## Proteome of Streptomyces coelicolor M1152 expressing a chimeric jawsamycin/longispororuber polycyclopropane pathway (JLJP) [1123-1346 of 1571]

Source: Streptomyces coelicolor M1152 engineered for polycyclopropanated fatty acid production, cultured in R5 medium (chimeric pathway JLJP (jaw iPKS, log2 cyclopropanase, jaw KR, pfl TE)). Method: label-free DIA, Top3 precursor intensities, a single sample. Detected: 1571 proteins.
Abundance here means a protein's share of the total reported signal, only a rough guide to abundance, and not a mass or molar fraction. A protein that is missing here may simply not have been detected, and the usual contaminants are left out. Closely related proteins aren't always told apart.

  SCO1651 – Uncharacterized protein [GSFPHDELIGAPEGSVVR2]: 76 ppm
  SCO5677 – Putative ATP/GTP binding protein [QLLDGAPGPLAELR2]: 76 ppm
  SCO7468 – Putative flavin-binding monooxygenase [WVEQALLVAR2]: 76 ppm
  SCO3100 – Uncharacterized protein [LLDLVQVMDR2]: 75 ppm
  SCO6686 – Uncharacterized protein [DIVVVGEGPDEVGFLR2]: 75 ppm
  SCO2373 – Tetracenomycin C efflux protein [EPLIPLAMFR2]: 75 ppm
  SCO5139 – Succinyl-diaminopimelate desuccinylase [VILAGHIDTVPIAGNVPSR3]: 74 ppm
  SCO0297 – Putative secreted protein [TTEVSSAITHFK3]: 74 ppm
  SCO4283 – Putative sugar kinase [AAGVPVLLDTSGEPLR2]: 74 ppm
  SCO5362 – Uncharacterized protein [HQPSLQWDLGETR2]: 74 ppm
  SCO2286 – Putative alkaline phosphatase [LAPVPYQADSGLPAK2]: 73 ppm
  SCO7419 – Putative ATP/GTP binding protein [NVLYLFGAPGQER2]: 73 ppm
  SCO2876 – Putative acetyltransferase [WAFDTLDLNR2]: 73 ppm
  SCO0795 – Uncharacterized protein [SYLVADLDGRPTGVALR3]: 72 ppm
  SCO3580 – Putative transpeptidase [AIVAIEDSR2]: 72 ppm
  SCO4033 – Putative membrane protein [AFVDDAPQSR2]: 72 ppm
  SCO0249 – Putative monooxygenase [EPVSLEEFR2]: 72 ppm
  SCO4039 – Uncharacterized protein [SMSGDAVGEIAEALGALDVLETVR3]: 72 ppm
  SCO0913 – Uncharacterized protein [VLLDALTER2]: 71 ppm
  rlmN – Probable dual-specificity RNA methyltransferase RlmN [LTDPEPDGLGLSQR2]: 71 ppm
  SCO2214 – Putative reductase [DLPLQYIDVR2]: 71 ppm
  SCO3342 – Putative glycine-rich secreted protein [ITGLVVTPPDETK2]: 71 ppm
  SCO5101 – Uncharacterized protein [AEAQEIADTLDGR2]: 70 ppm
  SCO3418 – Putative ABC transporter ATP-binding component [SALDGLDLTVTR2]: 70 ppm
  SCO4990 – Uncharacterized protein [APTPAGPTLR2]: 70 ppm
  pgl – 6-phosphogluconolactonase [LDLWWGDER2]: 70 ppm
  fmt – Methionyl-tRNA formyltransferase [LVQAVPLPDR2]: 70 ppm
  SCO4890 – Thymidine phosphorylase [AMDVISVIR2]: 69 ppm
  SCO3151 – Uncharacterized protein [EPGGDAALDDALAEIDR2]: 69 ppm
  SCO3791 – Uncharacterized protein [GILTLLR2]: 69 ppm
  SCO0200 – Uncharacterized protein [DASLVVVGR2]: 69 ppm
  SCO3008 – Putative two-component system response regulator [AADLLPDIVLMDVR2]: 68 ppm
  SCO3015 – Putative integral membrane protein [PGVIPLRPLGVGEILDGAVSTMR3]: 68 ppm
  SCO7460 – Putative lipoprotein [ELAAELYPGELEVVDAR2]: 68 ppm
  SCO4528 – Putative integral membrane protein [VAELYLQQGWEQR2]: 68 ppm
  SCO2666 – Putative serine/threonine protein kinase [QVEALDVYGLDPAR2]: 68 ppm
  SCO2228 – Alpha-glucosidase [IFVAEAWTPTVER2]: 68 ppm
  cobQ – Cobyric acid synthase [LLGTVLDSLAELR2]: 67 ppm
  SCO5040 – Uncharacterized protein [ITVANAGHPPPVLLHLGGEAEVLR4]: 67 ppm
  SCO5810 – Transmembrane efflux protein [QVPDFLTNGSPEQK2]: 67 ppm
  SCO0400 – Putative epimerase [SVGLDPAAFVQDSVSR2]: 67 ppm
  allB – Allantoinase [TAALVGLDAR2]: 67 ppm
  SCO4297 – Putative oxidoreduxtase [ETVSADFPVIFR2]: 67 ppm
  SCO6549 – Uncharacterized protein [VVAADGAAPLLER2]: 67 ppm
  SCO5409 – Putative membrane protein [HEAESAVIASR2]: 67 ppm
  SCO5028 – Putative ATP-binding protein [IALDLLLDPDVGIVSMGGR2]: 67 ppm
  SCO7072 – Uncharacterized protein [TMVDALVPAVEALGDSFAAAR3]: 67 ppm
  SCO1624 – Putative acetyltransferase [GVQWAVADAADDR2]: 66 ppm
  SCO6591 – Putative secreted protein [ILAEQNIVLK2]: 66 ppm
  SCO4264 – Putative aminoglycoside phosphotransferase [LQILDAETEGEPLALR2]: 66 ppm
  SCO4984 – Putative aminotransferase [VVTLPTAADLR2]: 66 ppm
  SCO5337 – Uncharacterized protein [ILLGDPDSEAVR2]: 66 ppm
  SCO1705 – Putative alcohol dehydrogenase (Zinc-binding) [LDLGALVTER2]: 66 ppm
  SCO5539 – Uncharacterized protein [IFEGGSVNQTVVEMER2]: 65 ppm
  SCO4801 – Uncharacterized protein [AVVDALNIAR2]: 65 ppm
  SCO6759 – Putative phytoene synthase [LVLAVTGTSTPER2]: 65 ppm
  cya – Adenylate cyclase [ALTEADVLALR2]: 65 ppm
  SCO5005 – Hypothetical proten SCK15.07 [ITPGSTVNVYATFEGPR2]: 64 ppm
  SCO2968 – Cell division protein FtsX [AQFVVSEIGVGLR2]: 64 ppm
  SCO1289 – Putative gntR-family regulatory protein [APVGALQGLDPER2]: 64 ppm
  SCO2576 – Phosphoglycerate mutase [LLEHNAGTLPEPVIGDDV2]: 64 ppm
  SCO5354 – Homoserine dehydrogenase [ASDAALGGTVEALR2]: 63 ppm
  SCO1229 – Putative reductase [LPVTLLR2]: 63 ppm
  SCO6590 – Putative secreted esterase [VDDLASWIDEK2]: 63 ppm
  SCO0462 – 2-dehydropantoate 2-reductase [DAGIDAEGSDDIER2]: 63 ppm
  SCO7606 – Putative amino acid binding protein [IAVAIDPSSVYWASGAR2]: 63 ppm
  SCO1841 – Uncharacterized protein [AVEHGAEILMPPTDQDYGSR3]: 63 ppm
  SCO0398 – Putative glycosyl transferase [VPYEYGLATDSPR2]: 63 ppm
  sdaA – L-serine dehydratase [AVLLGLEGDSPR2]: 63 ppm
  SCO4158 – Uncharacterized HTH-type transcriptional regulator SCO4158 [EADLADPPLTTVASDR2]: 63 ppm
  SCO1557 – Lipoprotein [ELEAAQTPR2]: 63 ppm
  SCO1382 – Uncharacterized protein [VEMPSNQPIVLLR2]: 62 ppm
  SCO1402 – Putative large secreted protein [ELGELDDNAADR2]: 62 ppm
  SCO6828 – Putative secreted protein [AVIDASGTWR2]: 62 ppm
  SCO4527 – Putative integral membrane protein [DTIAGAVGLEQAIPASAR2]: 62 ppm
  SCO4677 – Putative regulatory protein [LLATEQLR2]: 62 ppm
  SCO0513 – Integral membrane protein [LATDVPVVALR2]: 61 ppm
  SCO2940 – Putative oxidoreductase [VVELAVAQDVGR2]: 61 ppm
  SCO7171 – Putative lyase [LEVLVLPVSDVDR2]: 61 ppm
  SCO4515 – Putative membrane protein [FSGGAALEGVGFK2]: 61 ppm
  SCO4198 – Putative DNA-binding protein [QLADAAGVSNPYLSQIER2]: 61 ppm
  SCO2380 – Uncharacterized protein [AAEMPFAEYAR2]: 61 ppm
  SCO4804 – Uncharacterized protein [LLLDDGELAPAEAAR2]: 61 ppm
  tilS – tRNA(Ile)-lysidine synthase [ELGLDPVEATAVTVGR2]: 60 ppm
  SCO1153 – Acyl-CoA thioesterase II [IPVEPLWGPR2]: 60 ppm
  SCO5491 – Uncharacterized protein [LLGVSVDFLAAK2]: 60 ppm
  def4 – Peptide deformylase 4 [TAEGVGLAANQIGVSK2]: 60 ppm
  SCO1809 – Uncharacterized protein [NVLVIGHNPGMEALTEILAGSAEDEVR3]: 60 ppm
  SCO7580 – Uncharacterized protein [IYDYILGGK2]: 60 ppm
  SCO3566 – Putative hydrolase [LLDDDAVTAYR2]: 60 ppm
  xylB – Xylulose kinase [ITGVLSDAAPLLER2]: 59 ppm
  SCO2806 – Putative mutase [WLGLPVSFGAR2]: 59 ppm
  SCO3343 – Uncharacterized protein [SYPVAPGYR2]: 59 ppm
  SCO6169 – Putative regulatory protein [GQPPVTPPGAR2]: 59 ppm
  SCO5275 – Putative ATP/GTP binding protein [NLVGDTEGAAELSR2]: 59 ppm
  ispD – 2-C-methyl-D-erythritol 4-phosphate cytidylyltransferase [PLVPVDTVDAVIDAVR2]: 59 ppm
  SCO2561 – Putative long-chain fatty-acid CoA ligase [DDVQYLWLPLAHVFGK3]: 59 ppm
  SCO4826 – Putative membrane protein [SELSVASVADATGYSK2]: 58 ppm
  SCO1636 – Uncharacterized protein [GGDLLDIDTDGER2]: 58 ppm
  SCO2068 – Putative secreted alkaline phosphatase [SQQVALGDGEVDDPDR2]: 58 ppm
  SCO4284 – N-acetylglucosamine-6-phosphate deacetylase [DADLVVLDDAFDLVGVMR2]: 58 ppm
  SCO6983 – Uncharacterized protein [LNPYLSFDGDAR2]: 58 ppm
  pdxT – Pyridoxal 5'-phosphate synthase subunit PdxT [LAVLFGVMDPLR2]: 58 ppm
  argJ – Arginine biosynthesis bifunctional protein ArgJ [VLSAIGTTDAAFEPDR2]: 57 ppm
  SCO6569 – Putative secreted solute binding protein [VIELAGIDNLELTQQR2]: 57 ppm
  SCO1506 – Conserved ATP/GTP binding protein [SLLLTLEPLTDDDVR2]: 57 ppm
  SCO5185 – Putative peptidase [AAFLDDLVEWLR2]: 57 ppm
  SCO4812 – Putative integral membrane protein [SPGGFGER2]: 57 ppm
  SCO1960 – Putative hydrolase [VAVGPMNNNAYLLR2]: 56 ppm
  SCO2524 – Uncharacterized protein [TLTLGLLDEDQQK2]: 56 ppm
  SCO6041 – Putative protoporphyrinogen oxidase [LVEPLLGGVYAGDAYR2]: 56 ppm
  SCO5414 – Putative membrane protein [VAATEAPAPVK2]: 56 ppm
  nadK2 – NAD kinase 2 [ASGVPMLGVNLGR2]: 56 ppm
  SCO1210 – Putative transcriptional regulatory protein [LDVGPGTQQLAR2]: 56 ppm
  SCO2828 – Probable amino acid ABC transporter protein, solute-binding component [VDVFAGTALTVR2]: 56 ppm
  nucS – Endonuclease NucS [IDTLGEGYTLIR2]: 56 ppm
  SCO1777 – Uncharacterized protein [ALTTYADFTVAPGDR2]: 56 ppm
  SCO1556 – Putative acetyltransferase [TDDGVWTDVR2]: 56 ppm
  SCO7327 – Histidine kinase [AIAEVTSAVAEGDLTR2]: 55 ppm
  SCO0775 – Uncharacterized protein [EIPVFVLEPSHAG2]: 55 ppm
  SCO0492 – Putative peptide synthetase [EAAFVAPSAGFEPELSR2]: 55 ppm
  proA – Gamma-glutamyl phosphate reductase [GLVDVLIPR2]: 55 ppm
  SCO6981 – Probable ABC transport protein, ATP-binding component [VLILDEPTAALGVK2]: 55 ppm
  murB – UDP-N-acetylenolpyruvoylglucosamine reductase [FELENADGLSAPLR2]: 55 ppm
  era [TLAEQLIAIDQLGK2]: 55 ppm
  SCO4411 – Putative calcium binding protein [ALTAFGVPEDLAR2]: 55 ppm
  SCO0441 – UPF0271 protein SCO0441 [MIDLNADLGEGFGR2]: 54 ppm
  SCO6478 – Uncharacterized protein [IPAPEGVAPAAQYTHVVLGTGR3]: 54 ppm
  SCO5874 – Putative membrane protein [AVTEAALFEAFGGVR2]: 54 ppm
  SCO7298 – Putative thioredoxin reductase [LYPVLDDLLQAWR2]: 54 ppm
  cseC – Sensor protein CseC [TLVEDVLEVAR2]: 54 ppm
  SCO1622 – 5'-3' exonuclease [GDPSDGLPGVPGIGEK2]: 54 ppm
  SCO4346 – Uncharacterized protein [MDFLLLLPGGVR2]: 54 ppm
  SCO3111 – Putative ABC transport system ATP-binding protein [VVETVGLAGR2]: 54 ppm
  SCO5952 – Putative membrane protein [EADALIGQVPGPR2]: 53 ppm
  SCO6224 – Putative secreted protein [VDVYDGLR2]: 53 ppm
  SCO3621 – Putative serine-threonine protein kinase [VIDFGIAR2]: 53 ppm
  recN – DNA repair protein RecN [IGEVGILLR2]: 53 ppm
  SCO6484 – Uncharacterized protein [VPLAVVVVDR2]: 52 ppm
  SCO5104 – Uncharacterized protein [VQGLPADSVGDWTLPR2]: 52 ppm
  agaS – Putative tagatose-6-phosphate ketose/aldose isomerase [AAESIIEDGAADR2]: 52 ppm
  SCO6414 – Uncharacterized protein [VPDGPIVER2]: 52 ppm
  SCO1553 – Putative uroporphyrin-III methyltransferase [SPDTPVALVQEGTTAAQR2]: 52 ppm
  ung1 – Uracil-DNA glycosylase 1 [ALEPVAGQITSMGEFLR2]: 52 ppm
  SCO4389 – Putative acetyltransferase [IEPVAGDAMVEEWR2]: 51 ppm
  SCO3025 – Mannose-6-phosphate isomerase [HVDVPELLR2]: 51 ppm
  SCO4058 – Uncharacterized protein [QIDIDAPADR2]: 51 ppm
  SCO5239 – Histidine kinase [VILDIPVPAEK2]: 51 ppm
  SCO1838 – Putative enoyl-CoA hydratase/isomerase [VVADDVQFAMR2]: 51 ppm
  SCO0384 – Putative membrane protein [WDLPTPR2]: 51 ppm
  SCO1477 – Putative flavoprotein homologue (Partial) [HVVVSAGGTR2]: 51 ppm
  SCO1463 – Putative transcriptional regulator [VPAELDAER2]: 51 ppm
  nagB – Glucosamine-6-phosphate deaminase [IAQLDEYVGLPAEHPESYR3]: 51 ppm
  SCO5901 – Uncharacterized RNA methyltransferase SCO5901 [DLGYFQDGGYR2]: 51 ppm
  SCO5464 – SCO5464 protein [IDTDGDGLITAAEFK2]: 51 ppm
  SCO4130 – Putative integral membrane protein [LQSGFDADYSPALLK2]: 50 ppm
  SCO1851 – Cob(I)alamin adenosyltransferase (EC 2.5.1.17) [PSVVPDDGLTTR2]: 50 ppm
  SCO2439 – Putative calcium-binding protein [VITLPVPR2]: 50 ppm
  SCO5817 – Putative DNA hydrolase with mutT domain [WALPGGFVR2]: 50 ppm
  SCO6059 – Uncharacterized protein [AIDDVALGELDDAVR2]: 50 ppm
  SCO1899 – Putative integral membrane sugar transport protein [VDGAGDWQIFVHLTLPHLR4]: 50 ppm
  SCO2339 – Uncharacterized protein [LSTPDDWLFVSR2]: 50 ppm
  SCO6453 – Putative transport permease protein [LQAPGWAHPFGTDDVGR3]: 50 ppm
  SCO1292 – Putative secreted protein [ILVELGEVPDLR2]: 50 ppm
  argR – Arginine repressor [NTDGDLIYAVPSEGGFR2]: 50 ppm
  SCO2262 – Putative oxidoreductase [GAYALKPEEGSAAEQAAALLPDSR3]: 50 ppm
  SCO4098 – Acetyltransferase [TIMSGTVTQLEEAAAR2]: 49 ppm
  pyrC – Dihydroorotase [PVSAGEPANLTLVDAAYR2]: 49 ppm
  afsK – Serine/threonine-protein kinase AfsK [FQAGGDIVGAPAVAEGR2]: 49 ppm
  SCO3964 – Putative integral membrane protein [QLGSWTAFTDTR2]: 49 ppm
  SCO3116 – Uncharacterized protein [AVAEIADPPEGFGVDELR2]: 49 ppm
  dapB – 4-hydroxy-tetrahydrodipicolinate reductase [GANVDGVPVHAVR3]: 49 ppm
  leuC – 3-isopropylmalate dehydratase large subunit [AEGEPDLLFIDLHLLHEVTSPQAFDGLR4]: 49 ppm
  SCO0939 – Putative hydrolase [ALGAGDVEGWLTAFLR2]: 49 ppm
  SCO1964 – Putative export associated protein [VPMEIPMALR2]: 48 ppm
  SCO7399 – Possible binding-protein-dependent transport lipoprotein [VVATEWNVVESLVSLGVDPVGVADVK3]: 48 ppm
  SCO1853 – Precorrin-2 C20-methyltransferase (EC 2.1.1.130) [GADVVVVPVMDTGER2]: 48 ppm
  SCO1604 – Mini-circle uncharacterized 19.1 kDa protein [GLDEAVAAWQAEVSR2]: 48 ppm
  SCO4260 – Uncharacterized protein [NAPVVNAYLYDIR2]: 48 ppm
  SCO2494 – Putative pyruvate phosphate dikinase [EEADQVIAEVEAATGAK2]: 47 ppm
  nuoI1 – NADH-quinone oxidoreductase subunit I 1 [ALTMTNEFELADSSR2]: 47 ppm
  SCO5223 – Epi-isozizaene 5-monooxygenase/(E)-beta-farnesene synthase [FNDALADLHLLVDEIIAER3]: 47 ppm
  SCO2665 – Uncharacterized protein [LLEGAELTGVTAER2]: 47 ppm
  SCO2910 – Putative cysteine synthase [YDSPLAAVGNTPLVR2]: 47 ppm
  SCO3727 – Putative stress response protein [TGTDLDLIAVAMQGGDPVR2]: 47 ppm
  SCO4961 – Putative marR-family transcriptional regulator [QVAPLVDTGLVK2]: 47 ppm
  SCO2182 – Putative gntR-family transcriptional regulator [NLTAADLEESYPVR2]: 46 ppm
  SCO1424 – Uncharacterized protein [AAALGAVTPAQR2]: 46 ppm
  SCO4524 – Putative membrane protein [SAVPAQPSVGDR2]: 46 ppm
  SCO1453 – Uncharacterized protein [PIPILLAAGGSGR2]: 46 ppm
  SCO2879 – Putative membrane protein [AVPGAVASAVGDVR2]: 46 ppm
  SCO1262 – Putative gntR-family transcriptional regulator [GTTQLESVPEPK2]: 46 ppm
  SCO2110 – Putative eukaryotic-type serine/threonine protein kinase [MIEVPDVVGDSVDDAK2]: 46 ppm
  SCO3963 – Uncharacterized protein [GDALSQFIR2]: 46 ppm
  panD – Aspartate 1-decarboxylase [IVGLGADASEPVPGSDQER2]: 46 ppm
  SCO4526 – Uncharacterized protein [LPNSEGQGAITMAELVR2]: 46 ppm
  SCO3193 – Uncharacterized protein [VQAVVLTGGSAYGLDAASGVM(UniMod:35)AWLEER3]: 46 ppm
  mqnD – 1,4-dihydroxy-6-naphtoate synthase [VDAGLVIHEAR3]: 46 ppm
  ruvB – Holliday junction ATP-dependent DNA helicase RuvB [SAGLLDVEIDPTGAAEIAGR2]: 46 ppm
  SCO3833 – Putative transcriptional regulator [ALDELFGILDEEHAR2]: 45 ppm
  pyrB – Aspartate carbamoyltransferase [ITLVGDILHSR3]: 45 ppm
  SCO6076 – Putative dipeptidase [IEDIVTVTEDGGR2]: 45 ppm
  SCO4114 – Sporulation associated protein [VEAAPLLLGSYSDEVGR2]: 45 ppm
  SCO6121 – Putative transcriptional regulator [LLPEDAAQR2]: 45 ppm
  SCO0769 – Putative oxidoreductase [RDDIVLATK2]: 45 ppm
  SCO1507 – Putative integral membrane protein [DVSTVAESAPDSGTR2]: 44 ppm
  SCO7173 – Putative transcriptional regulator [WLLVPDLVDAAAAAGR2]: 44 ppm
  SCO7010 – Alpha glucosidase [SFADGDGDGTGDLAGVR2]: 44 ppm
  SCO2045 – Uncharacterized protein [GIPTGLVLR2]: 44 ppm
  SCO4205 – Uncharacterized protein [LSLAAVTPDEIDR2]: 44 ppm
  SCO5854 – Sulfurtransferase [AEYAAGHLPGAVYVDLDR2]: 43 ppm
  SCO3958 – ABC transporter ATP-binding protein [EAMYDFLTGR2]: 43 ppm
  SCO2237 – Putative lyase [DPDGNGWAIQEYR2]: 43 ppm
  SCO3306 – Putative aminotransferase [VPWIASYEGAR2]: 43 ppm
  SCO1968 – Putative secreted hydrolase [LVVQSFDADSIR2]: 43 ppm
  SCO5420 – Cholesterol esterase [ELVGTGFSQYGAYDK2]: 43 ppm
  SCO2205 – Uncharacterized protein [RPVLLDLPYEPVEK3]: 43 ppm
  SCO0731 – Putative transferase [LNLATSPEVLTEAVR2]: 43 ppm
  SCO1637 – Uncharacterized protein [FTAPVPDVVTVR2]: 43 ppm
  SCO6480 – Uncharacterized protein [EEVVSLLLSAADGLR2]: 43 ppm
  SCO7536 – Putative integral membrane protein [GGPQVSSVDDPFEANAVSK2]: 43 ppm
  SCO6769 – Probable aminotransferase [LIPPLIVDTDDADR2]: 43 ppm
  SCO1319 – Putative membrane protein [ETTALATTGTR2]: 43 ppm
  SCO3644 – Putative lipase/esterase [ADVDVPQAVAEAYADAAAK2]: 43 ppm